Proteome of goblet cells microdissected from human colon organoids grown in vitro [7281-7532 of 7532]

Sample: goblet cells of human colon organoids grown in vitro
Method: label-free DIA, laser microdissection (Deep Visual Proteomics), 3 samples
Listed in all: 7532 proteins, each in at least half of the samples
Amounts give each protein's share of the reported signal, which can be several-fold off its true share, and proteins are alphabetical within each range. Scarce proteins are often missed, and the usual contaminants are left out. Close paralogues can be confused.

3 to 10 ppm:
ABCA2 [Q9BZC7]; ABCC6 [O95255]; ABHD5 [Q8WTS1]; ABL2 [P42684]; ADAMDEC1 [O15204]; AGGF1 [Q8N302]; AGO3 [Q9H9G7]; AKR1B15 [C9JRZ8]; ALG3 [Q92685]; ALKBH1 [Q13686]; ALKBH3 [Q96Q83]; ANG [P03950]; ANGPTL4 [Q9BY76]; AP5B1 [Q2VPB7]; AP5Z1 [O43299]; APBB1IP [Q7Z5R6]; ASF1B [Q9NVP2]; ASXL2 [Q76L83]; ATAT1 [Q5SQI0]; ATG13 [O75143]; ATG4C [Q96DT6]; B4GALT7 [Q9UBV7]; BCL2L12 [Q9HB09]; BCLAF3 [A2AJT9].
BOD1 [Q96IK1]; BRAF [P15056]; C1orf174 [Q8IYL3]; C2orf76 [Q3KRA6]; C5orf24 [Q7Z6I8]; CBX2 [Q14781]; CCDC126 [Q96EE4]; CCSER2 [Q9H7U1]; CDAN1 [Q8IWY9]; CDC45 [O75419]; CDCA2 [Q69YH5]; CDH13 [P55290]; CEP41 [Q9BYV8]; CFAP410 [O43822]; CHFR [Q96EP1]; CLIC5 [Q9NZA1]; CNKSR1 [Q969H4]; CR1 [P17927]; CRIP2 [P52943]; CYP4F22 [Q6NT55]; DAPK2 [Q9UIK4]; DAPP1 [Q9UN19]; DCAF6 [Q58WW2]; DIS3L [Q8TF46].
DLGAP5 [Q15398]; DNAH10 [Q8IVF4]; DPYS [Q14117]; EEF1A2 [Q05639]; ENTPD2 [Q9Y5L3]; ERCC1 [P07992]; EVI5 [O60447]; FAIM [Q9NVQ4]; FAM111A [Q96PZ2]; FEM1B [Q9UK73]; FKBP10 [Q96AY3]; GAREM1 [Q9H706]; GRAMD2B [Q96HH9]; GTF3C6 [Q969F1]; H2BC11 [P06899]; HMBOX1 [Q6NT76]; HMGN3 [Q15651]; HOXB8 [P17481]; HYI [Q5T013]; IFI30 [P13284]; IFIT5 [Q13325]; IFRD1 [O00458]; IRAG1 [Q9Y6F6]; KDELR3 [O43731].
KLF13 [Q9Y2Y9]; KNL1 [Q8NG31]; L1RE1 [Q9UN81]; LAMA2 [P24043]; LZTR1 [Q8N653]; MAP2 [P11137]; MBOAT1 [Q6ZNC8]; MCL1 [Q07820]; MON1A [Q86VX9]; MPLKIP [Q8TAP9]; MRNIP [Q6NTE8]; MSL2 [Q9HCI7]; MYO10 [Q9HD67]; MYRIP [Q8NFW9]; NOS2 [P35228]; NPHP1 [O15259]; NR3C2 [P08235]; NSD1 [Q96L73]; ODF2 [Q5BJF6]; OFD1 [O75665]; P3H3 [Q8IVL6]; PANK2 [Q9BZ23]; PBX1 [P40424]; PDE4D [Q08499].
PITX2 [Q99697]; PLA2G4B [P0C869]; PLEKHH3 [Q7Z736]; POLE [Q07864]; POLL [Q9UGP5]; PPTC7 [Q8NI37]; PREX1 [Q8TCU6]; PRKAR1B [P31321]; PROSER2 [Q86WR7]; PRR27 [Q6MZM9]; PRSS22 [Q9GZN4]; PYROXD2 [Q8N2H3]; R3HCC1L [Q7Z5L2]; RAB28 [P51157]; RAB3A [P20336]; RAD17 [O75943]; RAD51AP1 [Q96B01]; RAF1 [P04049]; RAPGEF2 [Q9Y4G8]; RASA3 [Q14644]; RB1CC1 [Q8TDY2]; RNF13 [O43567]; SAMD12 [Q8N8I0]; SDC3 [O75056].
SECISBP2 [Q96T21]; SELENOM [Q8WWX9]; SERPINI1 [Q99574]; SEZ6L2 [Q6UXD5]; SIPA1L2 [Q9P2F8]; SIRT1 [Q96EB6]; SLC35A1 [P78382]; SLC4A2 [P04920]; SMIM12 [Q96EX1]; SMIM26 [A0A096LP01]; SOAT1 [P35610]; SOWAHD [A6NJG2]; SPAG5 [Q96R06]; STARD13 [Q9Y3M8]; STK17B [O94768]; STK32C [Q86UX6]; TAB3 [Q8N5C8]; TAF12 [Q16514]; TAF3 [Q5VWG9]; TAF5L [O75529]; TCAF2 [A6NFQ2]; TCEAL3 [Q969E4]; TFPT [P0C1Z6]; TGFB1 [P01137].
TIMP3 [P35625]; TLR3 [O15455]; TMEM120A [Q9BXJ8]; TMEM161A [Q9NX61]; TMEM186 [Q96B77]; TNRC6A [Q8NDV7]; TOPBP1 [Q92547]; TRAF3IP3 [Q9Y228]; TRAK1 [Q9UPV9]; TSC1 [Q92574]; TTC22 [Q5TAA0]; TTK [P33981]; TXNDC11 [Q6PKC3]; UBE2J2 [Q8N2K1]; UBE3B [Q7Z3V4]; UMAD1 [C9J7I0]; VPS13D [Q5THJ4]; VPS54 [Q9P1Q0]; WDR24 [Q96S15]; WDSUB1 [Q8N9V3]; YPEL5 [P62699]; ZBTB14 [O43829]; ZC3H6 [P61129]; ZCRB1 [Q8TBF4].
ZFYVE27 [Q5T4F4]; ZNF131 [P52739]; ZNF330 [Q9Y3S2]; ZNFX1 [Q9P2E3]; ZZZ3 [Q8IYH5].

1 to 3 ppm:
ABCA13 [Q86UQ4]; ADCK5 [Q3MIX3]; AMN [Q9BXJ7]; BICRA [Q9NZM4]; BICRAL [Q6AI39]; BLNK [Q8WV28]; C19orf47 [Q8N9M1]; C3orf38 [Q5JPI3]; C6orf136 [Q5SQH8]; C9orf72 [Q96LT7]; CARD11 [Q9BXL7].
CEP57 [Q86XR8]; CHPF2 [Q9P2E5]; COPRS [Q9NQ92]; CPTP [Q5TA50]; CRABP1 [P29762]; CSNK1G1 [Q9HCP0]; DOT1L [Q8TEK3]; DQX1 [Q8TE96]; GLIPR2 [Q9H4G4]; GPATCH2 [Q9NW75]; GPN3 [Q9UHW5].
HAUS7 [Q99871]; HDAC7 [Q8WUI4]; HNF4G [Q14541]; HPSE [Q9Y251]; IGHE [P01854]; KANSL1 [Q7Z3B3]; KIAA0232 [Q92628]; KLHL18 [O94889]; LRRC19 [Q9H756]; MID1IP1 [Q9NPA3]; MOB3B [Q86TA1].
MOCS1 [Q9NZB8]; NACA4P [Q9BZK3]; NFATC2 [Q13469]; NUTM2B/NUTM2D [A6NNL0]; PANK1 [Q8TE04]; PASK [Q96RG2]; PKMYT1 [Q99640]; PLA2G4E [Q3MJ16]; PLEKHM1 [Q9Y4G2]; PLPP1 [O14494]; RAD9A [Q99638].
RALGPS2 [Q86X27]; RAPGEF1 [Q13905]; RASAL2 [Q9UJF2]; RBKS [Q9H477]; RELB [Q01201]; RGPD5 [Q99666]; RGS14 [O43566]; RNASEL [Q05823]; RNF10 [Q8N5U6]; RNF168 [Q8IYW5]; RPTN [Q6XPR3].
SASH1 [O94885]; SCAPER [Q9BY12]; SDR16C5 [Q8N3Y7]; SEMA3F [Q13275]; SKAP2 [O75563]; SKI [P12755]; SLC12A6 [Q9UHW9]; SLC41A3 [Q96GZ6]; SOS2 [Q07890]; SOX13 [Q9UN79]; SPC25 [Q9HBM1].
SYN2 [Q92777]; TAF1 [P21675]; TASP1 [Q9H6P5]; TCEAL1 [Q15170]; TEDC1 [Q86SX3]; TNS2 [Q63HR2]; TTPA [P49638]; USP32 [Q8NFA0]; VCPKMT [Q9H867]; VDR [P11473]; VSIG10L [Q86VR7].
WDR62 [O43379]; ZHX3 [Q9H4I2].